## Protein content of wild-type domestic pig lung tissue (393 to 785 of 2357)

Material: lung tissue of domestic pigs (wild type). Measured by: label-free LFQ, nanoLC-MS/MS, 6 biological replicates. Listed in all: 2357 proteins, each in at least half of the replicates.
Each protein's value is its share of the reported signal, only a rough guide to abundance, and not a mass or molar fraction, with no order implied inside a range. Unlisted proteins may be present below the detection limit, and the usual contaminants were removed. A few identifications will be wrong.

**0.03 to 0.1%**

| Gene | Accession | Description |
| --- | --- | --- |
| ACE | NP_001077410.2 | angiotensin-converting enzyme isoform 2 precursor |
| ACLY | XP_020921685.1 | ATP-citrate synthase isoform X1 |
| CAPZA1 | A0PFK5 | F-actin-capping protein subunit alpha-1 |
| CORO1A | XP_020943688.1 | coronin-1A |
| DYNLL1 | NP_001182043.1 | dynein light chain 1, cytoplasmic |
| EIF4A2 | NP_001093665.1 | eukaryotic initiation factor 4A-II |
| GPD1L | XP_003483187.1 | glycerol-3-phosphate dehydrogenase 1-like protein |
| HINT1 | XP_005661680.1 | histidine triad nucleotide-binding protein 1 |
| ILF2 | XP_005663466.1 | interleukin enhancer-binding factor 2 |
| Jup | Q8WNW3 | Junction plakoglobin |
| LIMS1 | XP_020941304.1 | LIM and senescent cell antigen-like-containing domain protein 1 isoform X6 |
| LOC396685 | XP_013833854.1 | serpin A3-8 |
| MTAP | XP_003121927.3 | S-methyl-5-thioadenosine phosphorylase |
| PGM5 | XP_003121981.4 | phosphoglucomutase-like protein 5 |
| PPP1CA | NP_001038024.1 | serine/threonine-protein phosphatase PP1-alpha catalytic subunit |
| PRKAR1A | P07802 | cAMP-dependent protein kinase type I-alpha regulatory subunit |
| PSMA7 | NP_001230581.1 | proteasome subunit alpha type-7 |
| PSME1 | Q64L94 | Proteasome activator complex subunit 1 |
| RANBP1 | NP_001171999.1 | ran-specific GTPase-activating protein |
| RUVBL2 | NP_001230796.1 | ruvB-like 2 |
| SRSF7 | XP_020943263.1 | serine/arginine-rich splicing factor 7 isoform X6 |
| SUCLG2 | XP_003132357.4 | succinate--CoA ligase |
| UQCRC1 | XP_001926664.3 | cytochrome b-c1 complex subunit 1, mitochondrial isoform X4 |

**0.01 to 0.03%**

| Gene | Accession | Protein |
| --- | --- | --- |
| AARS1 | XP_020949450.1 | alanine--tRNA ligase, cytoplasmic |
| ABLIM1 | XP_020929020.1 | actin-binding LIM protein 1 isoform X16 |
| ACTR1A | XP_001928912.1 | alpha-centractin |
| ADD1 | XP_013833946.2 | alpha-adducin |
| ADD3 | XP_003359413.1 | gamma-adducin isoform X2 |
| ADH5 | NP_001231762.1 | alcohol dehydrogenase class-3 |
| ADI1 | NP_001230627.1 | 1,2-dihydroxy-3-keto-5-methylthiopentene dioxygenase |
| ADIRF | NP_001230432.1 | adipogenesis regulatory factor |
| AFDN | XP_013839743.1 | afadin isoform X9 |
| AGT | XP_020929649.1 | angiotensinogen |
| ALDH6A1 | XP_005656456.1 | methylmalonate-semialdehyde dehydrogenase [acylating], mitochondrial isoform X1 |
| ALDH7A1 | XP_013850523.2 | alpha-aminoadipic semialdehyde dehydrogenase |
| ALDOC | XP_005657046.1 | fructose-bisphosphate aldolase C isoform X1 |
| ANP32B | XP_020922136.1 | acidic leucine-rich nuclear phosphoprotein 32 family member B |
| ANXA13 | XP_013851954.1 | annexin A13 isoform X3 |
| ANXA7 | XP_001927837.1 | annexin A7 isoform X2 |
| AP2A2 | XP_020938239.1 | AP-2 complex subunit alpha-2 isoform X1 |
| APOH | XP_003131314.1 | beta-2-glycoprotein 1 isoform X1 |
| APPL1 | NP_001128438.1 | DCC-interacting protein 13-alpha |
| ARCN1 | XP_003357366.1 | coatomer subunit delta |
| ARF4 | NP_001041537.1 | ADP-ribosylation factor 4 |
| ARPC1B | XP_020941233.1 | actin-related protein 2/3 complex subunit 1B isoform X1 |
| ARPC3 | NP_001172064.1 | actin-related protein 2/3 complex subunit 3 |
| ARPC4 | XP_020923906.1 | actin-related protein 2/3 complex subunit 4 isoform X2 |
| ARPC5 | NP_001127829.1 | actin-related protein 2/3 complex subunit 5 |
| ATOX1 | NP_001161113.1 | copper transport protein ATOX1 |
| ATP5F1C | XP_020920661.1 | ATP synthase subunit gamma, mitochondrial isoform X1 |
| ATP5ME | Q9MYT8 | ATP synthase F(0) complex subunit e, mitochondrial |
| ATP5MG | NP_001231066.1 | ATP synthase subunit g, mitochondrial |
| ATP5PD | NP_001231613.1 | ATP synthase subunit d, mitochondrial |
| ATP5PO | Q2EN81 | ATP synthase peripheral stalk subunit OSCP, mitochondrial |
| ATP6V1A | Q29048 | V-type proton ATPase catalytic subunit A |
| AZU1 | P80015 | Azurocidin |
| BANF1 | XP_005660730.1 | barrier-to-autointegration factor |
| BASP1 | XP_013840158.1 | brain acid soluble protein 1 |
| BCAP31 | XP_005674061.1 | B-cell receptor-associated protein 31 isoform X2 |
| BDH2 | XP_013844819.1 | 3-hydroxybutyrate dehydrogenase type 2 |
| BGN | XP_003135523.1 | biglycan isoform X2 |
| BUB3 | XP_001928080.1 | mitotic checkpoint protein BUB3 isoform X2 |
| C9H1orf116 | XP_020918980.1 | specifically androgen-regulated gene protein |
| CA2 | XP_001927840.1 | carbonic anhydrase 2 |
| CA4 | NP_001230849.1 | carbonic anhydrase 4 precursor |
| CACYBP | XP_003130369.3 | calcyclin-binding protein isoform X1 |
| CALU | XP_003484071.1 | calumenin isoform X1 |
| CAMK2D | Q95266 | Calcium/calmodulin-dependent protein kinase type II subunit delta |
| CANX | XP_020934812.1 | calnexin isoform X1 |
| CAPN1 | P35750 | Calpain-1 catalytic subunit |
| CAST | XP_020936580.1 | calpastatin isoform X7 |
| CAV2 | Q2QLE2 | Caveolin-2 |
| CBX3 | XP_020934645.1 | chromobox protein homolog 3 isoform X2 |
| CCAR2 | NP_001193269.1 | cell cycle and apoptosis regulator protein 2 |
| CD44 | XP_003480758.1 | CD44 antigen isoform X9 |
| CDC37 | NP_001116568.1 | hsp90 co-chaperone Cdc37 |
| CDC42 | Q007T2 | Cell division control protein 42 homolog |
| CDH5 | O02840 | Cadherin-5 |
| CFB | Q03710 | Complement factor B |
| CKB | Q29594 | Creatine kinase B-type |
| CLIC3 | XP_020936903.1 | chloride intracellular channel protein 3 |
| CLTA | XP_020921680.1 | clathrin light chain A isoform X4 |
| CLU | Q29549 | Clusterin |
| CMPK1 | XP_003128059.3 | UMP-CMP kinase |
| CNDP2 | XP_020918145.1 | cytosolic non-specific dipeptidase isoform X1 |
| COL18A1 | XP_020927196.1 | collagen alpha-1(XVIII) chain isoform X8 |
| COL1A2 | NP_001230584.1 | collagen alpha-2(I) chain precursor |
| COL4A1 | XP_020921569.1 | collagen alpha-1(IV) chain |
| COMT | XP_005670994.1 | catechol O-methyltransferase isoform X1 |
| COPA | XP_001928742.1 | coatomer subunit alpha isoform X2 |
| COPB1 | D2SW95 | Coatomer subunit beta |
| COPB2 | XP_020925190.1 | coatomer subunit beta |
| COPE | XP_003123584.1 | coatomer subunit epsilon |
| COPG1 | XP_020925076.1 | coatomer subunit gamma-1 |
| CORO1C | XP_001929380.1 | coronin-1C |
| COTL1 | XP_003361781.2 | coactosin-like protein |
| COX4I1 | XP_020949365.1 | cytochrome c oxidase subunit 4 isoform 1, mitochondrial |
| COX5A | XP_005666204.1 | cytochrome c oxidase subunit 5A, mitochondrial |
| COX5B | Q5S3G4 | Cytochrome c oxidase subunit 5B, mitochondrial |
| COX6B | XP_005664555.1 | cytochrome c oxidase subunit 6B1 isoform X1 |
| CRK | XP_020921697.1 | adapter molecule crk isoform X1 |
| CRYZ | NP_001038049.1 | quinone oxidoreductase |
| CS | P00889 | Citrate synthase, mitochondrial |
| CTBP1 | XP_020956533.1 | C-terminal-binding protein 1 isoform X5 |
| CYB5R1 | XP_005668066.2 | cytochrome b5 reductase 1 isoform X1 |
| CYCS | P62895 | Cytochrome c |
| CYP4B1 | XP_003128065.2 | cytochrome P450 4B1 |
| DBNL | XP_005673383.1 | drebrin-like protein isoform X2 |
| DCTN1 | XP_020943018.1 | dynactin subunit 1 isoform X11 |
| DCTN2 | A0A5G2QD80 | Dynactin subunit 2 |
| DDOST | Q29381 | Dolichyl-diphosphooligosaccharide--protein glycosyltransferase 48 kDa subunit |
| DDX1 | XP_020943481.1 | ATP-dependent RNA helicase DDX1 |
| DDX3X | NP_001233132.1 | ATP-dependent RNA helicase DDX3X |
| DEK | XP_020955891.1 | protein DEK |
| DHX15 | NP_001239141.1 | pre-mRNA-splicing factor ATP-dependent RNA helicase DHX15 |
| DLAT | NP_999159.1 | dihydrolipoyllysine-residue acetyltransferase component of pyruvate dehydrogenase complex, mitochondrial precursor |
| DLD | P09623 | Dihydrolipoyl dehydrogenase, mitochondrial |
| DNASE2 | O62855 | Deoxyribonuclease-2-alpha |
| DNM2 | XP_020939459.1 | dynamin-2 isoform X1 |
| DSTN | P60982 | Destrin |
| DYNC1I2 | NP_001230424.1 | cytoplasmic dynein 1 intermediate chain 2 |
| EEA1 | XP_020946919.1 | early endosome antigen 1 |
| EEF1B | P29412 | Elongation factor 1-beta |
| EFHD2 | XP_003127676.1 | EF-hand domain-containing protein D2 |
| EFTUD2 | XP_003131380.1 | 116 kDa U5 small nuclear ribonucleoprotein component |
| EHD1 | XP_020938530.1 | EH domain-containing protein 1 |
| EHD4 | XP_020953010.1 | EH domain-containing protein 4 |
| EIF2S1 | P20460 | Eukaryotic translation initiation factor 2 subunit 1 |
| EIF2S3 | P20461 | Eukaryotic translation initiation factor 2 subunit 3 |
| EIF3A | XP_001928377.1 | eukaryotic translation initiation factor 3 subunit A |
| EIF3I | NP_001231553.1 | eukaryotic translation initiation factor 3 subunit I |
| EIF4A3 | A6M931 | Eukaryotic initiation factor 4A-III |
| ELOB | XP_003124794.2 | elongin-B |
| EMILIN1 | XP_003125351.2 | EMILIN-1 isoform X1 |
| ENO3 | Q1KYT0 | Beta-enolase |
| EPRS1 | XP_020919974.1 | bifunctional glutamate/proline--tRNA ligase isoform X2 |
| ERH | NP_001172092.1 | enhancer of rudimentary homolog |
| ERP29 | XP_003483480.1 | endoplasmic reticulum resident protein 29 |
| ERP44 | NP_001131101.1 | endoplasmic reticulum resident protein 44 precursor |
| ESD | Q9GJT2 | S-formylglutathione hydrolase |
| ETFA | NP_001231332.1 | electron transfer flavoprotein subunit alpha, mitochondrial |
| ETFB | Q6UAQ8 | Electron transfer flavoprotein subunit beta |
| EWSR1 | XP_005657399.1 | RNA-binding protein EWS isoform X11 |
| F2 | Q19AZ8 | Prothrombin |
| FABP3 | O02772 | Fatty acid-binding protein, heart |
| FBLN1 | XP_003126003.3 | fibulin-1 isoform X1 |
| FBN1 | Q9TV36 | Fibrillin-1 |
| FH | P10173 | Fumarate hydratase, mitochondrial |
| FKBP3 | NP_001231086.1 | peptidyl-prolyl cis-trans isomerase FKBP3 |
| FKBP4 | NP_001182266.1 | peptidyl-prolyl cis-trans isomerase FKBP4 |
| FKBP5 | XP_020953711.1 | peptidyl-prolyl cis-trans isomerase FKBP5 isoform X1 |
| FLNC | XP_003134748.1 | filamin-C isoform X6 |
| FMO1 | P16549 | Flavin-containing monooxygenase 1 |
| FMOD | XP_003130153.1 | fibromodulin |
| FUBP1 | XP_020952097.1 | far upstream element-binding protein 1 isoform X16 |
| G6PD | XP_020936403.1 | glucose-6-phosphate 1-dehydrogenase isoform X1 |
| GALM | Q9GKX6 | Galactose mutarotase |
| GARS1 | XP_003134854.3 | glycine--tRNA ligase |
| GC | XP_003357019.1 | vitamin D-binding protein |
| GLOD4 | XP_013835617.1 | glyoxalase domain-containing protein 4 |
| GLRX | P12309 | Glutaredoxin-1 |
| GOT1 | P00503 | Aspartate aminotransferase, cytoplasmic |
| GPD2 | XP_020931439.1 | glycerol-3-phosphate dehydrogenase, mitochondrial isoform X3 |
| GPLD1 | XP_001925944.6 | phosphatidylinositol-glycan-specific phospholipase D isoform X1 |
| GPX1 | Q8MJ14 | Glutathione peroxidase 1 |
| GRB2 | NP_001131100.1 | growth factor receptor-bound protein 2 |
| GSR | XP_003483683.2 | glutathione reductase, mitochondrial |
| H1-10 | XP_003132451.1 | histone H1x |
| H1-5 | XP_020955494.1 | histone H1.5 |
| HADHB | NP_001335901.1 | trifunctional enzyme subunit beta, mitochondrial |
| HAGH | XP_020942490.1 | hydroxyacylglutathione hydrolase, mitochondrial isoform X8 |
| HDLBP | XP_020930925.1 | vigilin |
| HEBP1 | Q5ISC6 | Heme-binding protein 1 |
| HIBADH | XP_020934876.1 | 3-hydroxyisobutyrate dehydrogenase, mitochondrial |
| HK1 | NP_001230113.1 | hexokinase-1 |
| HNRNPA0 | XP_003124018.1 | heterogeneous nuclear ribonucleoprotein A0 |
| HNRNPDL | XP_020957538.1 | heterogeneous nuclear ribonucleoprotein D-like isoform X2 |
| HNRNPH3 | XP_020927606.1 | heterogeneous nuclear ribonucleoprotein H3 isoform X1 |
| HNRNPR | XP_020951170.1 | heterogeneous nuclear ribonucleoprotein R isoform X1 |
| HP1BP3 | XP_020953292.1 | heterochromatin protein 1-binding protein 3 isoform X1 |
| HPRT1 | Q45FY6 | Hypoxanthine-guanine phosphoribosyltransferase |
| HRG | NP_001231568.1 | histidine-rich glycoprotein precursor |
| HSD17B10 | XP_003135175.1 | 3-hydroxyacyl-CoA dehydrogenase type-2 isoform X1 |
| HSPB6 | XP_003127107.1 | heat shock protein beta-6 |
| HYOU1 | XP_020918614.1 | hypoxia up-regulated protein 1 isoform X7 |
| IDH3A | P56471 | Isocitrate dehydrogenase [NAD] subunit alpha, mitochondrial |
| IGF2BP2 | XP_020925657.1 | insulin-like growth factor 2 mRNA-binding protein 2 isoform X2 |
| IMPDH2 | XP_003132249.2 | inosine-5-monophosphate dehydrogenase 2 isoform X2 |
| IPO5 | NP_001231230.1 | importin-5 |
| ITGA1 | XP_020932428.1 | integrin alpha-1 |
| KANK2 | XP_020939516.1 | KN motif and ankyrin repeat domain-containing protein 2 isoform X2 |
| KIF5B | XP_020920464.1 | kinesin-1 heavy chain |
| LCN2 | NP_001231339.1 | neutrophil gelatinase-associated lipocalin precursor |
| LGALS3 | XP_005660031.1 | galectin-3 isoform X1 |
| LIMCH1 | XP_020956816.1 | LIM and calponin homology domains-containing protein 1 |
| LIMD1 | XP_020924297.1 | LIM domain-containing protein 1 |
| LMCD1 | Q5PXT2 | LIM and cysteine-rich domains protein 1 |
| LOC100522130 | XP_005662358.1 | fumarylacetoacetate hydrolase domain-containing protein 2 |
| LOC100622246 | NP_001302675.1 | carbonyl reductase |
| LOC100622780 | XP_020937606.1 | lamina-associated polypeptide 2 isoform X1 |
| LOC100623441 | XP_005662396.1 | sulfotransferase 1C4 |
| LOC100625088 | XP_020937678.1 | 182 kDa tankyrase-1-binding protein |
| LOC110255331 | XP_020955153.1 | acyl-coenzyme A thioesterase 1-like |
| LOC110258364 | XP_020937309.1 | cysteine-rich protein 1 |
| LOC110260088 | XP_020943699.1 | eukaryotic translation initiation factor 3 subunit C |
| LOC110260348 | XP_020945718.1 | glutathione S-transferase Mu 1-like isoform X2 |
| LOC396684 | XP_013833856.2 | serpin A3-5 |
| LRP1 | XP_020947485.1 | prolow-density lipoprotein receptor-related protein 1 |
| LTBP4 | XP_020950058.1 | latent-transforming growth factor beta-binding protein 4 |
| MACROH2A1 | XP_020934043.1 | core histone macro-H2A.1 isoform X4 |
| MAOA | Q6Q2J0 | Amine oxidase [flavin-containing] A |
| MAP1B | XP_003134080.1 | microtubule-associated protein 1B isoform X1 |
| MAPK1 | NP_001185851.1 | mitogen-activated protein kinase 1 |
| MAPK3 | XP_020943678.1 | mitogen-activated protein kinase 3 |
| MAPRE1 | XP_020932993.1 | microtubule-associated protein RP/EB family member 1 isoform X1 |
| MAT2A | NP_001161122.1 | S-adenosylmethionine synthase isoform type-2 |
| MTHFD1 | XP_001924364.2 | C-1-tetrahydrofolate synthase, cytoplasmic isoform X1 |
| MYL9 | P29269 | Myosin regulatory light polypeptide 9 |
| MYLK | XP_020925894.1 | myosin light chain kinase, smooth muscle isoform X1 |
| NACA | XP_020947463.1 | nascent polypeptide-associated complex subunit alpha isoform X2 |
| NAP1L1 | XP_005664048.1 | nucleosome assembly protein 1-like 1 isoform X1 |
| NAP1L4 | XP_020935759.1 | nucleosome assembly protein 1-like 4 isoform X2 |
| NAPA | NP_001231313.1 | alpha-soluble NSF attachment protein |
| NAPRT | XP_020946124.1 | nicotinate phosphoribosyltransferase isoform X1 |
| NDRG1 | XP_020944534.1 | protein NDRG1 |
| NDUFS1 | XP_005672173.1 | NADH-ubiquinone oxidoreductase 75 kDa subunit, mitochondrial |
| NDUFV3 | XP_003359029.4 | NADH dehydrogenase [ubiquinone] flavoprotein 3, mitochondrial isoform X1 |
| NEXN | XP_020952103.1 | nexilin isoform X5 |
| NIT2 | NP_001231271.1 | omega-amidase NIT2 |
| NME3 | NP_001231379.1 | nucleoside diphosphate kinase 3 isoform 2 precursor |
| NQO2 | XP_020955776.1 | ribosyldihydronicotinamide dehydrogenase [quinone] isoform X1 |
| NSFL1C | XP_005672864.1 | NSFL1 cofactor p47 isoform X1 |
| NUDC | NP_001230732.1 | nuclear migration protein nudC |
| NUTF2 | XP_003126970.2 | nuclear transport factor 2 |
| OAT | NP_001172070.1 | ornithine aminotransferase, mitochondrial |
| OGDH | XP_020934722.1 | 2-oxoglutarate dehydrogenase, mitochondrial isoform X3 |
| OLA1 | XP_020931811.1 | obg-like ATPase 1 |
| OTUB1 | NP_001155875.1 | ubiquitin thioesterase OTUB1 |
| PACSIN2 | XP_020947081.1 | protein kinase C and casein kinase substrate in neurons protein 2 isoform X1 |
| PAFAH1B1 | Q9GL51 | Platelet-activating factor acetylhydrolase IB subunit alpha |
| PAFAH1B3 | XP_005655941.1 | platelet-activating factor acetylhydrolase IB subunit gamma isoform X2 |
| PAK2 | XP_020925797.1 | serine/threonine-protein kinase PAK 2 |
| PALLD | XP_020928973.1 | palladin isoform X5 |
| PARVA | XP_020938970.1 | alpha-parvin |
| PCMT1 | P80895 | Protein-L-isoaspartate(D-aspartate) O-methyltransferase |
| PDCD6 | XP_020932592.1 | programmed cell death protein 6 isoform X1 |
| PDHA1 | XP_003360292.2 | pyruvate dehydrogenase E1 component subunit alpha, somatic form, mitochondrial |
| PDHB | NP_001231327.1 | pyruvate dehydrogenase E1 component subunit beta, mitochondrial |
| PDLIM1 | NP_001302707.1 | PDZ and LIM domain protein 1 |
| PDLIM7 | XP_020940039.1 | PDZ and LIM domain protein 7 isoform X5 |
| PECAM1 | Q95242 | Platelet endothelial cell adhesion molecule |
| PEPD | XP_005653330.2 | xaa-Pro dipeptidase |
| PFKL | XP_020927169.1 | ATP-dependent 6-phosphofructokinase, liver type |
| PGLS | XP_003123542.1 | 6-phosphogluconolactonase isoform X1 |
| PGM1 | NP_001233247.1 | phosphoglucomutase-1 |
| PGM3 | F1RQM2 | Phosphoacetylglucosamine mutase |
| PHB2 | NP_001230485.1 | prohibitin-2 |
| PITPNB | XP_001927816.1 | phosphatidylinositol transfer protein beta isoform isoform X2 |
| PLIN3 | Q5BLZ2 | Perilipin-3 |
| PPP1CB | P61292 | Serine/threonine-protein phosphatase PP1-beta catalytic subunit |
| PPP1R12B | XP_003482845.1 | protein phosphatase 1 regulatory subunit 12B isoform X12 |
| PPP2CA | P67776 | Serine/threonine-protein phosphatase 2A catalytic subunit alpha isoform |
| PRDX3 | NP_001231460.1 | thioredoxin-dependent peroxide reductase, mitochondrial |
| PRDX4 | XP_005673553.1 | peroxiredoxin-4 isoform X2 |
| PRELP | XP_005656706.1 | prolargin |
| PREP | P23687 | Prolyl endopeptidase |
| PRKAR2A | NP_999423.2 | cAMP-dependent protein kinase type II-alpha regulatory subunit |
| PRKCSH | XP_005654813.1 | glucosidase 2 subunit beta isoform X1 |
| PRMT1 | XP_003356047.1 | protein arginine N-methyltransferase 1 isoform X2 |
| PRPF19 | NP_001121929.1 | pre-mRNA-processing factor 19 |
| PSMA3 | XP_001928025.1 | proteasome subunit alpha type-3 |
| PSMA4 | NP_001231397.1 | proteasome subunit alpha type-4 |
| PSMA5 | NP_001138373.1 | proteasome subunit alpha type-5 |
| PSMB1 | NP_001231282.1 | proteasome subunit beta type-1 |
| PSMB4 | NP_001231384.1 | proteasome subunit beta type-4 |
| PSMB5 | XP_001924480.2 | proteasome subunit beta type-5 |
| PSMC2 | NP_001231937.1 | 26S proteasome regulatory subunit 7 |
| PSMC3 | XP_005660979.1 | 26S protease regulatory subunit 6A isoform X2 |
| PSMC4 | XP_020950042.1 | 26S protease regulatory subunit 6B |
| PSMC5 | P62197 | 26S proteasome regulatory subunit 8 |
| PSMC6 | XP_001928782.2 | 26S protease regulatory subunit 10B |
| PSMD1 | XP_001925937.3 | 26S proteasome non-ATPase regulatory subunit 1 |
| PSMD11 | XP_020923109.1 | 26S proteasome non-ATPase regulatory subunit 11 |
| PSMD2 | NP_001230406.1 | 26S proteasome non-ATPase regulatory subunit 2 |
| PSMD5 | XP_020923822.1 | 26S proteasome non-ATPase regulatory subunit 5 |
| PSPC1 | XP_020921077.1 | paraspeckle component 1 isoform X1 |
| PTGES3 | XP_005663949.1 | prostaglandin E synthase 3 isoform X2 |
| PTMA | NP_001153558.1 | prothymosin alpha |
| PUF60 | XP_020946096.1 | poly(U)-binding-splicing factor PUF60 isoform X2 |
| PXDN | XP_005662844.1 | peroxidasin homolog isoform X1 |
| PXN | XP_020928802.1 | paxillin isoform X7 |
| RAB14 | Q52NJ6 | Ras-related protein Rab-14 |
| RAB1B | Q06AU7 | Ras-related protein Rab-1B |
| RAB6A | NP_001230202.1 | ras-related protein Rab-6A |
| RAB7A | XP_020925095.1 | ras-related protein Rab-7a isoform X1 |
| RAD23B | XP_001927901.1 | UV excision repair protein RAD23 homolog B |
| RAP1B | XP_013853164.1 | ras-related protein Rap-1b |
| RBBP4 | XP_013854580.1 | histone-binding protein RBBP4 |
| RBM14 | NP_001231150.1 | RNA-binding protein 14 |
| RBM3 | XP_005657854.1 | RNA-binding protein 3 isoform X2 |
| RBMX | XP_020935071.1 | RNA-binding motif protein, X chromosome isoform X1 |
| RCC2 | XP_020951089.1 | protein RCC2 |
| RDX | P26044 | Radixin |
| RNPEP | XP_020920186.1 | aminopeptidase B |
| ROCK2 | M3TYT0 | Rho-associated protein kinase 2 |
| RPL12 | XP_005660499.1 | 60S ribosomal protein L12 |
| RPL30 | XP_020944244.1 | 60S ribosomal protein L30 isoform X1 |
| RPL5 | NP_001107756.1 | 60S ribosomal protein L5 |
| RPN2 | Q9GL01 | Dolichyl-diphosphooligosaccharide--protein glycosyltransferase subunit 2 |
| RPS20 | A1XQU9 | Small ribosomal subunit protein uS10 |
| RPS21 | P63221 | Small ribosomal subunit protein eS21 |
| RPS25 | XP_003129968.1 | 40S ribosomal protein S25 |
| RPS28 | Q6QAT1 | Small ribosomal subunit protein eS28 |
| RPS7 | XP_005662840.1 | 40S ribosomal protein S7 |
| RSU1 | XP_020920488.1 | ras suppressor protein 1 isoform X3 |
| RTCA | NP_001230399.1 | RNA 3-terminal phosphate cyclase |
| RUVBL1 | XP_020925101.1 | ruvB-like 1 isoform X1 |
| S100A11 | P31950 | Protein S100-A11 |
| S100A6 | Q2EN75 | Protein S100-A6 |
| SAFB | XP_020939683.1 | scaffold attachment factor B1 isoform X2 |
| SARNP | XP_003126304.1 | SAP domain-containing ribonucleoprotein |
| SARS1 | XP_001925705.4 | serine--tRNA ligase, cytoplasmic |
| SCP2 | NP_001161887.1 | non-specific lipid-transfer protein |
| SEC13 | XP_020924979.1 | protein SEC13 homolog |
| SEC23A | XP_005666247.1 | protein transport protein Sec23A |
| SEC31A | XP_020957516.1 | protein transport protein Sec31A isoform X26 |
| SEPTIN8 | XP_005661704.1 | septin-8 isoform X7 |
| SERPINC1 | NP_001123430.1 | antithrombin-III precursor |
| SERPINF1 | XP_020921924.1 | pigment epithelium-derived factor isoform X1 |
| SF1 | XP_003122635.3 | splicing factor 1 |
| SF3A1 | XP_003483500.1 | splicing factor 3A subunit 1 |
| SF3B1 | XP_001928829.1 | splicing factor 3B subunit 1 isoform X1 |
| SF3B2 | XP_020938472.1 | splicing factor 3B subunit 2 isoform X5 |
| SF3B3 | XP_020949464.1 | splicing factor 3B subunit 3 |
| SH3BGRL | XP_020936361.1 | SH3 domain-binding glutamic acid-rich-like protein isoform X2 |
| SH3BGRL3 | XP_020951286.1 | SH3 domain-binding glutamic acid-rich-like protein 3 |
| SHMT1 | XP_020923652.1 | serine hydroxymethyltransferase, cytosolic |
| SLC25A3 | NP_001157984.1 | phosphate carrier protein, mitochondrial |
| SLC34A2 | XP_005666619.2 | sodium-dependent phosphate transport protein 2B isoform X1 |
| SLC4A1 | XP_005668813.2 | band 3 anion transport protein isoform X1 |
| SMC1A | XP_003135172.3 | structural maintenance of chromosomes protein 1A isoform X2 |
| SMC3 | XP_005671509.1 | structural maintenance of chromosomes protein 3 |
| SND1 | XP_020934292.1 | staphylococcal nuclease domain-containing protein 1 |
| SNRNP200 | XP_020942757.1 | U5 small nuclear ribonucleoprotein 200 kDa helicase isoform X1 |
| SNRPN | XP_020937850.1 | small nuclear ribonucleoprotein-associated protein N isoform X1 |
| SNTB1 | XP_020944640.1 | beta-1-syntrophin |
| SNU13 | NP_001177156.1 | NHP2-like protein 1 |
| SNX1 | XP_020949569.1 | sorting nexin-1 |
| SNX2 | XP_013842153.1 | sorting nexin-2 isoform X2 |
| SNX3 | XP_020946444.1 | sorting nexin-3 isoform X1 |
| SPARC | P20112 | SPARC |
| SPTA1 | XP_005663276.2 | spectrin alpha chain, erythrocytic 1 |
| SQOR | XP_020947945.1 | sulfide:quinone oxidoreductase, mitochondrial isoform X1 |
| SRI | NP_001231072.1 | sorcin isoform 2 |
| SRRM2 | XP_005662254.1 | serine/arginine repetitive matrix protein 2 isoform X3 |
| SRRT | XP_003354527.2 | serrate RNA effector molecule homolog |
| SRSF6 | NP_001070685.1 | serine/arginine-rich splicing factor 6 |
| STAT3 | Q19S50 | Signal transducer and activator of transcription 3 |
| STOM | XP_020923940.1 | erythrocyte band 7 integral membrane protein |
| STRAP | XP_003355612.1 | serine-threonine kinase receptor-associated protein |
| SULT1A3 | NP_998930.1 | sulfotransferase 1A3 |
| SUMO2/SUMO4 | P61958 | Small ubiquitin-related modifier 2 |
| TCEA1 | NP_001230609.1 | transcription elongation factor A protein 1 |
| TFG | XP_020926223.1 | protein TFG isoform X4 |
| TGFB1I1 | XP_020942048.1 | transforming growth factor beta-1-induced transcript 1 protein isoform X1 |
| THBS1 | NP_001231465.1 | thrombospondin-1 precursor |
| THRAP3 | XP_020951588.1 | thyroid hormone receptor-associated protein 3 |
| TLN2 | XP_020949970.1 | talin-2 isoform X2 |
| TMED10 | XP_001926746.1 | transmembrane emp24 domain-containing protein 10 |
| TMOD3 | NP_999459.1 | tropomodulin-3 |
| TPR | XP_020919475.1 | nucleoprotein TPR isoform X1 |
| TSTD1 | XP_001928194.1 | thiosulfate sulfurtransferase/rhodanese-like domain-containing protein 1 isoform X2 |
| TTR | P50390 | Transthyretin |
| TUBA1A | NP_001302639.1 | tubulin alpha-1A chain |
| TXNDC5 | XP_020955819.1 | thioredoxin domain-containing protein 5 |
| TXNL1 | NP_001231205.1 | thioredoxin-like protein 1 |
| U2AF2 | NP_001302733.1 | splicing factor U2AF 65 kDa subunit |
| UBE2V1 | NP_001192023.1 | ubiquitin-conjugating enzyme E2 variant 1 |
| UGDH | XP_013834053.1 | UDP-glucose 6-dehydrogenase |
| UGP2 | P79303 | UTP--glucose-1-phosphate uridylyltransferase |
| UQCRC2 | XP_003124603.3 | cytochrome b-c1 complex subunit 2, mitochondrial |
| USO1 | XP_005666819.2 | general vesicular transport factor p115 |
| USP5 | XP_001925819.3 | ubiquitin carboxyl-terminal hydrolase 5 isoform X3 |
| VASP | XP_020950221.1 | vasodilator-stimulated phosphoprotein isoform X4 |
| VPS29 | XP_003483474.1 | vacuolar protein sorting-associated protein 29 isoform X2 |
| VPS35 | XP_020949905.1 | vacuolar protein sorting-associated protein 35 |
| VPS4B | XP_003121747.3 | vacuolar protein sorting-associated protein 4B |
| VWF | XP_020946855.1 | von Willebrand factor isoform X1 |
| XPO1 | XP_020943143.1 | exportin-1 isoform X1 |
| XPO5 | XP_005666094.2 | exportin-5 |
| YARS1 | XP_003356343.3 | tyrosine--tRNA ligase, cytoplasmic isoform X1 |
| YBX1 | XP_020952581.1 | nuclease-sensitive element-binding protein 1 |
| ZNF185 | XP_013841955.1 | zinc finger protein 185 isoform X6 |